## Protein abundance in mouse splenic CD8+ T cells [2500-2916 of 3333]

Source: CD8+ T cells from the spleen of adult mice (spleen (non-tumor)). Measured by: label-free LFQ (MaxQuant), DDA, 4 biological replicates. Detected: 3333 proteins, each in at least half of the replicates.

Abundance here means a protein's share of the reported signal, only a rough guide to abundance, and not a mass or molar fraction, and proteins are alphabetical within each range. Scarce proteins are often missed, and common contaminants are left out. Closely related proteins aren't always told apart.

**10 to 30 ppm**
- Abraxas2 BRISC complex subunit Abraxas 2
- Acap2 Arf-GAP with coiled-coil, ANK repeat and PH domain-containing protein 2
- Acox3 Peroxisomal acyl-coenzyme A oxidase 3
- Actr5 Actin-related protein 5
- Adnp Activity-dependent neuroprotector homeobox protein
- Ado 2-aminoethanethiol dioxygenase
- Ago1 Protein argonaute-1
- Apool MICOS complex subunit Mic27
- Arl14ep ARL14 effector protein
- Arl2 ADP-ribosylation factor-like protein 2
- Armc1 Armadillo repeat-containing protein 1
- Atg4b Cysteine protease ATG4B
- Atp6v1c1 V-type proton ATPase subunit C 1
- Bcl2 Apoptosis regulator Bcl-2
- Bcl2l13 Bcl-2-like protein 13
- Brox BRO1 domain-containing protein BROX
- Ccdc25 Coiled-coil domain-containing protein 25
- Cdc42se2 CDC42 small effector protein 2
- Cdk2 Cyclin-dependent kinase 2
- Cert1 Ceramide transfer protein
- Cisd1 CDGSH iron-sulfur domain-containing protein 1
- Ckb Creatine kinase B-type
- Cntrl Centriolin
- Coa7 Cytochrome c oxidase assembly factor 7
- Commd8 COMM domain-containing protein 8
- Coq6 Ubiquinone biosynthesis monooxygenase COQ6, mitochondrial
- Coro2a Coronin-2A
- Cox17 Cytochrome c oxidase copper chaperone
- Creld2 Protein disulfide isomerase Creld2
- Crk Adapter molecule crk
- Dcaf7 DDB1- and CUL4-associated factor 7
- Ddx23 Probable ATP-dependent RNA helicase DDX23
- Dhrs1 Dehydrogenase/reductase SDR family member 1
- Dis3 Exosome complex exonuclease RRP44
- Dok1 Docking protein 1
- Dok2 Docking protein 2
- Eif1b Eukaryotic translation initiation factor 1b
- Eml4 Echinoderm microtubule-associated protein-like 4
- Ensa Alpha-endosulfine
- Epn1 Epsin-1
- Exoc2 Exocyst complex component 2
- Exoc8 Exocyst complex component 8
- Faf1 FAS-associated factor 1
- Faf2 FAS-associated factor 2
- Faim Fas apoptotic inhibitory molecule 1
- Fech Ferrochelatase, mitochondrial
- Fkbp8 Peptidyl-prolyl cis-trans isomerase FKBP8
- Gbf1 Golgi-specific brefeldin A-resistance guanine nucleotide exchange factor 1
- Gemin5 Gem-associated protein 5
- Get4 Golgi to ER traffic protein 4 homolog
- Gne Bifunctional UDP-N-acetylglucosamine 2-epimerase/N-acetylmannosamine kinase
- Gstk1 Glutathione S-transferase kappa 1
- Hectd3 E3 ubiquitin-protein ligase HECTD3
- Hmg20a High mobility group protein 20A
- Hp1bp3 Heterochromatin protein 1-binding protein 3
- Hpf1 Histone PARylation factor 1
- Ik Protein Red
- Impa2 Inositol monophosphatase 2
- Ints5 Integrator complex subunit 5
- Ipcef1 Interactor protein for cytohesin exchange factors 1
- Khdc4 KH homology domain-containing protein 4
- Klhdc4 Kelch domain-containing protein 4
- Lcmt1 Leucine carboxyl methyltransferase 1
- Lman2 Vesicular integral-membrane protein VIP36
- Lrrc40 Leucine-rich repeat-containing protein 40
- Mapre2 Microtubule-associated protein RP/EB family member 2
- Mbd2 Methyl-CpG-binding domain protein 2
- Med15 Mediator of RNA polymerase II transcription subunit 15
- Mien1 Migration and invasion enhancer 1
- Mmtag2 Multiple myeloma tumor-associated protein 2 homolog
- Mrpl49 Large ribosomal subunit protein mL49
- Mta2 Metastasis-associated protein MTA2
- Mthfd2 Bifunctional methylenetetrahydrofolate dehydrogenase/cyclohydrolase, mitochondrial
- Myh10 Myosin-10
- Naa25 N-alpha-acetyltransferase 25, NatB auxiliary subunit
- Nanp N-acylneuraminate-9-phosphatase
- Ndufb1 NADH dehydrogenase [ubiquinone] 1 beta subcomplex subunit 1
- Nelfcd Negative elongation factor D
- Nfatc1 Nuclear factor of activated T-cells, cytoplasmic 1
- Nol8 Nucleolar protein 8
- Nosip Nitric oxide synthase-interacting protein
- Nudt2 Bis(5'-nucleosyl)-tetraphosphatase [asymmetrical]
- Nup188 Nucleoporin NUP188
- Nvl Nuclear valosin-containing protein-like
- Otud4 OTU domain-containing protein 4
- Parp10 Protein mono-ADP-ribosyltransferase PARP10
- Paxx Protein PAXX
- Pdpk1 3-phosphoinositide-dependent protein kinase 1
- Pgrmc1 Membrane-associated progesterone receptor component 1
- Pik3r4 Phosphoinositide 3-kinase regulatory subunit 4
- Pold3 DNA polymerase delta subunit 3
- Pole3 DNA polymerase epsilon subunit 3
- Prcp Lysosomal Pro-X carboxypeptidase
- Prkaa1 5'-AMP-activated protein kinase catalytic subunit alpha-1
- Prpf6 Pre-mRNA-processing factor 6
- Prune1 Exopolyphosphatase PRUNE1
- Ptpn2 Tyrosine-protein phosphatase non-receptor type 2
- Pum1 Pumilio homolog 1
- Rab27a Ras-related protein Rab-27A
- Recql ATP-dependent DNA helicase Q1
- Rfc3 Replication factor C subunit 3
- Rida 2-iminobutanoate/2-iminopropanoate deaminase
- Rnf113a2 Ring finger protein 113A2
- Rpl22l1 Ribosomal protein eL22-like 1
- Rpl36a Large ribosomal subunit protein eL42
- Rps6ka5 Ribosomal protein S6 kinase alpha-5
- Rrp1 Ribosomal RNA processing protein 1 homolog A
- S100a8 Protein S100-A8
- Sar1b Small COPII coat GTPase SAR1B
- Scamp2 Secretory carrier-associated membrane protein 2
- Scyl2 SCY1-like protein 2
- Sec11a Signal peptidase complex catalytic subunit SEC11A
- Sec31b Protein transport protein Sec31B
- Selenoo Protein adenylyltransferase SelO, mitochondrial
- Slc12a7 Solute carrier family 12 member 7
- Smc4 Structural maintenance of chromosomes protein 4
- Stam2 Signal transducing adapter molecule 2
- Stub1 E3 ubiquitin-protein ligase CHIP
- Synrg Synergin gamma
- Tars2 Threonine--tRNA ligase, mitochondrial
- Timm10 Mitochondrial import inner membrane translocase subunit Tim10
- Tkfc Triokinase/FMN cyclase
- Tm9sf4 Transmembrane 9 superfamily member 4
- Tollip Toll-interacting protein
- Tomm40 Mitochondrial import receptor subunit TOM40 homolog
- Trex1 Three-prime repair exonuclease 1
- Trim14 Tripartite motif-containing protein 14
- Trip11 Thyroid hormone receptor interactor 11
- Trir Telomerase RNA component interacting RNase
- Txlna Alpha-taxilin
- Ube2f NEDD8-conjugating enzyme UBE2F
- Ubl4a Ubiquitin-like protein 4A
- Uck2 Uridine-cytidine kinase 2
- Usp8 Ubiquitin carboxyl-terminal hydrolase 8
- Utp15 U3 small nucleolar RNA-associated protein 15 homolog
- Utp18 U3 small nucleolar RNA-associated protein 18 homolog
- Vps33b Vacuolar protein sorting-associated protein 33B
- Vps37b Vacuolar protein sorting-associated protein 37B
- Vti1b Vesicle transport through interaction with t-SNAREs homolog 1B
- Wnk1 Serine/threonine-protein kinase WNK1

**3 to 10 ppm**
- 1600014C10Rik Protein C19orf12 homolog
- 2410004B18Rik UPF0690 protein C1orf52 homolog
- Aamp Angio-associated migratory cell protein
- Abcc3 ATP-binding cassette sub-family C member 3
- Abitram Protein Abitram
- Acad10 Acyl-CoA dehydrogenase family member 10
- Acot8 Acyl-coenzyme A thioesterase 8
- Acsl4 Long-chain-fatty-acid--CoA ligase 4
- Actr10 Actin-related protein 10
- Agap2 Arf-GAP with GTPase, ANK repeat and PH domain-containing protein 2
- Agfg2 Arf-GAP domain and FG repeat-containing protein 2
- Ahcyl1 S-adenosylhomocysteine hydrolase-like protein 1
- Akap11 A kinase anchor protein 11
- Akr1e2 1,5-anhydro-D-fructose reductase
- Aldh2 Aldehyde dehydrogenase, mitochondrial
- Alkbh3 Alpha-ketoglutarate-dependent dioxygenase alkB homolog 3
- Ampd2 AMP deaminase 2
- Ap1s1 AP-1 complex subunit sigma-1A
- Apoe Apolipoprotein E
- Araf Serine/threonine-protein kinase A-Raf
- Arb2a Cotranscriptional regulator ARB2A
- Armc6 Armadillo repeat-containing protein 6
- Atm Serine-protein kinase ATM
- Atp11b Phospholipid-transporting ATPase IF
- Atp1b1 Sodium/potassium-transporting ATPase subunit beta-1
- Atxn3 Ataxin-3
- Bcs1l Mitochondrial chaperone BCS1
- Becn1 Beclin-1
- Bicd2 Protein bicaudal D homolog 2
- Bicra BRD4-interacting chromatin-remodeling complex-associated protein
- Bola1 BolA-like protein 1
- Brat1 Integrator complex assembly factor BRAT1
- Cactin Splicing factor Cactin
- Casp1 Caspase-1
- Casp2 Caspase-2
- Ccdc6 Coiled-coil domain-containing protein 6
- Ccnh Cyclin-H
- Ccnk Cyclin-K
- Cdc26 Anaphase-promoting complex subunit CDC26
- Cep97 Centrosomal protein of 97 kDa
- Chmp1a Charged multivesicular body protein 1a
- Chuk Inhibitor of nuclear factor kappa-B kinase subunit alpha
- Clasp2 CLIP-associating protein 2
- Cnn3 Calponin-3
- Coasy Bifunctional coenzyme A synthase
- Cog3 Conserved oligomeric Golgi complex subunit 3
- Commd4 COMM domain-containing protein 4
- Commd7 COMM domain-containing protein 7
- Coq9 Ubiquinone biosynthesis protein COQ9, mitochondrial
- Cybc1 Cytochrome b-245 chaperone 1
- Dctn3 Dynactin subunit 3
- Ddx19b RNA helicase
- Ddx20 Probable ATP-dependent RNA helicase DDX20
- Ddx21 Nucleolar RNA helicase 2
- Ddx41 Probable ATP-dependent RNA helicase DDX41
- Ddx51 ATP-dependent RNA helicase DDX51
- Dennd1c DENN domain-containing protein 1C
- Dera Deoxyribose-phosphate aldolase
- Derpc Decreased expression in renal and prostate cancer protein
- Dgkz Diacylglycerol kinase zeta
- Dhx58 ATP-dependent RNA helicase DHX58
- Diaph1 Protein diaphanous homolog 1
- Dnajc10 DnaJ homolog subfamily C member 10
- Dph2 2-(3-amino-3-carboxypropyl)histidine synthase subunit 2
- Drg2 Developmentally-regulated GTP-binding protein 2
- Dync1li2 Cytoplasmic dynein 1 light intermediate chain 2
- Eif1ad Probable RNA-binding protein EIF1AD
- Epb41 Protein 4.1
- Epsti1 Epithelial-stromal interaction protein 1
- Esf1 ESF1 homolog
- Exoc5 Exocyst complex component 5
- Fadd FAS-associated death domain protein
- Fbxl8 F-box/LRR-repeat protein 8
- Flii Protein flightless-1 homolog
- Gabarapl2 Gamma-aminobutyric acid receptor-associated protein-like 2
- Gabpb2 GA-binding protein subunit beta-2
- Galnt2 Polypeptide N-acetylgalactosaminyltransferase 2
- Gba1 Lysosomal acid glucosylceramidase
- Gcsh Glycine cleavage system H protein, mitochondrial
- Gfer FAD-linked sulfhydryl oxidase ALR
- Ggt1 Glutathione hydrolase 1 proenzyme
- Gnpda2 Glucosamine-6-phosphate deaminase 2
- Golga2 Golgin subfamily A member 2
- Golm1 Golgi membrane protein 1
- Gpalpp1 GPALPP motifs-containing protein 1
- Gpatch4 G patch domain-containing protein 4
- Gphn Gephyrin
- Gpkow G-patch domain and KOW motifs-containing protein
- Gripap1 GRIP1-associated protein 1
- Gtf2e1 General transcription factor IIE subunit 1
- Gtf2i General transcription factor II-I
- H6pd GDH/6PGL endoplasmic bifunctional protein
- Hat1 Histone acetyltransferase type B catalytic subunit
- Hmox1 Heme oxygenase 1
- Hmox2 Heme oxygenase 2
- Hs1bp3 HCLS1-binding protein 3
- Hspbap1 HSPB1-associated protein 1
- Htt Huntingtin
- Idnk Probable gluconokinase
- Ints11 Integrator complex subunit 11
- Ints2 Integrator complex subunit 2
- Ipo11 Importin-11
- Irf2bp1 Interferon regulatory factor 2-binding protein 1
- Itga4 Integrin alpha-4
- Itgb5 Integrin beta-5
- Itk Tyrosine-protein kinase ITK/TSK
- Itpkb Kinase
- Itsn2 Intersectin-2
- Keap1 Kelch-like ECH-associated protein 1
- Kpna1 Importin subunit alpha-5
- Kti12 Protein KTI12 homolog
- Lbr Delta(14)-sterol reductase LBR
- Ldah Lipid droplet-associated hydrolase
- Lsm14a Protein LSM14 homolog A
- Mad2l1bp MAD2L1-binding protein
- Map2k3 Dual specificity mitogen-activated protein kinase kinase 3
- Mapk9 Mitogen-activated protein kinase 9
- Mecr Enoyl-[acyl-carrier-protein] reductase, mitochondrial
- Mettl1 tRNA (guanine-N(7)-)-methyltransferase
- Mettl27 Methyltransferase like 27
- Mix23 Protein MIX23
- Mob2 MOB kinase activator 2
- Mon2 Protein MON2 homolog
- Mre11 Double-strand break repair protein MRE11
- Mrfap1 MORF4 family-associated protein 1
- Mrgbp MRG/MORF4L-binding protein
- Mrpl15 Large ribosomal subunit protein uL15m
- Mrpl38 Large ribosomal subunit protein mL38
- Mrpl45 Large ribosomal subunit protein mL45
- Mrps2 Small ribosomal subunit protein uS2m
- Mrps23 Small ribosomal subunit protein mS23
- Msto1 Protein misato homolog 1
- Myd88 Myeloid differentiation primary response protein MyD88
- Nceh1 Neutral cholesterol ester hydrolase 1
- Ncf1 Neutrophil cytosol factor 1
- Ncoa2 Nuclear receptor coactivator 2
- Ncoa3 Nuclear receptor coactivator 3
- Ncstn Nicastrin
- Ndrg1 Protein NDRG1
- Ndufa11 NADH dehydrogenase [ubiquinone] 1 alpha subcomplex subunit 11
- Ndufaf2 NADH dehydrogenase [ubiquinone] 1 alpha subcomplex assembly factor 2
- Ndufb7 NADH dehydrogenase [ubiquinone] 1 beta subcomplex subunit 7
- Ndufb8 NADH dehydrogenase [ubiquinone] 1 beta subcomplex subunit 8, mitochondrial
- Nedd4l E3 ubiquitin-protein ligase NEDD4-like
- Nfkbib NF-kappa-B inhibitor beta
- Nhej1 Non-homologous end-joining factor 1
- Nkap NF-kappa-B-activating protein
- Npc1 NPC intracellular cholesterol transporter 1
- Nsrp1 Nuclear speckle splicing regulatory protein 1
- Ntaq1 Protein N-terminal glutamine amidohydrolase
- Numbl Numb-like protein
- Nxf1 Nuclear RNA export factor 1
- Otulin Ubiquitin thioesterase otulin
- Pak1ip1 p21-activated protein kinase-interacting protein 1
- Pank2 Pantothenate kinase 2, mitochondrial
- Pdcd2 Programmed cell death protein 2
- Pdxdc1 Pyridoxal-dependent decarboxylase domain-containing protein 1
- Pdxp Chronophin
- Pex5 Peroxisomal targeting signal 1 receptor
- Pgm2l1 Glucose 1,6-bisphosphate synthase
- Phf14 PHD finger protein 14
- Pik3c3 Phosphatidylinositol 3-kinase catalytic subunit type 3
- Plek Pleckstrin
- Pola2 DNA polymerase alpha subunit B
- Pou2f1 POU domain, class 2, transcription factor 1
- Ppcs Phosphopantothenate--cysteine ligase
- Ppp2r5e Serine/threonine-protein phosphatase 2A 56 kDa regulatory subunit epsilon isoform
- Ppp6r2 Serine/threonine-protein phosphatase 6 regulatory subunit 2
- Pptc7 Protein phosphatase PTC7 homolog
- Prkch Protein kinase C eta type
- Prrc2c Protein PRRC2C
- Psd4 PH and SEC7 domain-containing protein 4
- Psmg3 Proteasome assembly chaperone 3
- Ptcd3 Small ribosomal subunit protein mS39
- Ptpn12 Tyrosine-protein phosphatase non-receptor type 12
- Ptpn23 Tyrosine-protein phosphatase non-receptor type 23
- Ptrh2 Peptidyl-tRNA hydrolase 2, mitochondrial
- Pum2 Pumilio homolog 2
- Rab3gap2 Rab3 GTPase-activating protein non-catalytic subunit
- Rab8b Ras-related protein Rab-8B
- Rabep1 Rab GTPase-binding effector protein 1
- Ramac RNA guanine-N7 methyltransferase activating subunit
- Rap1a Ras-related protein Rap-1A
- Rbm7 RNA-binding protein 7
- Rbpj Recombining binding protein suppressor of hairless
- Reps1 RalBP1-associated Eps domain-containing protein 1
- Rexo4 RNA exonuclease 4
- Rfx1 MHC class II regulatory factor RFX1
- Rnf7 RING-box protein 2
- Rock1 Rho-associated protein kinase 1
- Rpap1 RNA polymerase II-associated protein 1
- Rpn2 Dolichyl-diphosphooligosaccharide--protein glycosyltransferase subunit 2
- Rpp40 Ribonuclease P protein subunit p40
- Rrp1b Ribosomal RNA processing protein 1 homolog B
- Rrp7a Ribosomal RNA-processing protein 7 homolog A
- Rrs1 Ribosome biogenesis regulatory protein homolog
- Runx1 Runt-related transcription factor 1
- Rwdd4 RWD domain-containing protein 4
- Selenbp2/Selenbp1 Selenium-binding protein 2
- Sema4d Semaphorin-4D
- Senp7 Sentrin-specific protease 7
- Serpinb1a Leukocyte elastase inhibitor A
- Setd1a Histone-lysine N-methyltransferase SETD1A
- Sfr1 Swi5-dependent recombination DNA repair protein 1 homolog
- Sfswap Splicing factor, suppressor of white-apricot homolog
- Sgsh Heparan N-sulfatase
- Shoc2 Leucine-rich repeat protein SHOC-2
- Sidt1 SID1 transmembrane family member 1
- Sin3a Paired amphipathic helix protein Sin3a
- Slc25a24 Mitochondrial adenyl nucleotide antiporter SLC25A24
- Slu7 Pre-mRNA-splicing factor SLU7
- Smad4 Mothers against decapentaplegic homolog 4
- Smarca2 SWI/SNF-related matrix-associated actin-dependent regulator of chromatin subfamily A member 2
- Snap23 Synaptosomal-associated protein 23
- Snapin SNARE-associated protein Snapin
- Snx9 Sorting nexin-9
- Sp140 Sp140 nuclear body protein
- Spryd4 SPRY domain-containing protein 4
- Srpk2 SRSF protein kinase 2
- Ssbp1 Single-stranded DNA-binding protein, mitochondrial
- Stambpl1 AMSH-like protease
- Stat2 Signal transducer and activator of transcription 2
- Stx4 Syntaxin-4
- Stx8 Syntaxin-8
- Suds3 Sin3 histone deacetylase corepressor complex component SDS3
- Sugp1 SURP and G-patch domain-containing protein 1
- Tab1 TGF-beta-activated kinase 1 and MAP3K7-binding protein 1
- Tacc1 Transforming acidic coiled-coil-containing protein 1
- Taf4 TATA-box binding protein associated factor 4
- Taf9/Taf9b Transcription initiation factor TFIID subunit 9
- Tbc1d10c Carabin
- Tbc1d13 TBC1 domain family member 13
- Tbcc Tubulin-specific chaperone C
- Tcp11l2 T-complex protein 11-like protein 2
- Thumpd3 tRNA (guanine(6)-N(2))-methyltransferase THUMP3
- Tia1 Cytotoxic granule associated RNA binding protein TIA1
- Tigar Fructose-2,6-bisphosphatase TIGAR
- Timm10b Mitochondrial import inner membrane translocase subunit Tim10 B
- Tle5 TLE family member 5
- Tmed2 Transmembrane emp24 domain-containing protein 2
- Tnpo2 Transportin-2
- Traf3ip3 TRAF3-interacting JNK-activating modulator
- Trappc1 Trafficking protein particle complex subunit 1
- Trappc11 Trafficking protein particle complex subunit 11
- Triap1 TP53-regulated inhibitor of apoptosis 1
- Trim25 E3 ubiquitin/ISG15 ligase TRIM25
- Trim30a Tripartite motif-containing protein 30A
- Trim56 E3 ubiquitin-protein ligase TRIM56
- Trmt2a tRNA (uracil-5-)-methyltransferase homolog A
- Trmt5 tRNA (guanine(37)-N(1))-methyltransferase
- Trrap Transformation/transcription domain-associated protein
- Tsen34 tRNA-splicing endonuclease subunit Sen34
- Tssc4 U5 small nuclear ribonucleoprotein TSSC4
- Ttc33 Tetratricopeptide repeat protein 33
- Tubb6 Tubulin beta-6 chain
- Twf1 Twinfilin-1
- Ube2q1 Ubiquitin-conjugating enzyme E2 Q1
- Ubl5 Ubiquitin-like protein 5
- Ubp1 Upstream-binding protein 1
- Ubr2 E3 ubiquitin-protein ligase UBR2
- Uprt Uracil phosphoribosyltransferase homolog
- Usp39 Ubiquitin carboxyl-terminal hydrolase 39
- Utp3 Something about silencing protein 10
- Vamp3 Vesicle-associated membrane protein 3
- Vbp1 Prefoldin subunit 3
- Vps11 Vacuolar protein sorting-associated protein 11 homolog
- Vps13c Intermembrane lipid transfer protein VPS13C
- Vps33a Vacuolar protein sorting-associated protein 33A
- Vps45 Vacuolar protein sorting-associated protein 45
- Wac WW domain-containing adapter protein with coiled-coil
- Wdr6 tRNA (34-2'-O)-methyltransferase regulator WDR6
- Xpnpep3 Xaa-Pro aminopeptidase 3
- Ybx3 Y-box-binding protein 3
- Zc3h13 Zinc finger CCCH domain-containing protein 13
- Znf326 DBIRD complex subunit ZNF326
- Znf330 Zinc finger protein 330
- Znf830 Zinc finger protein 830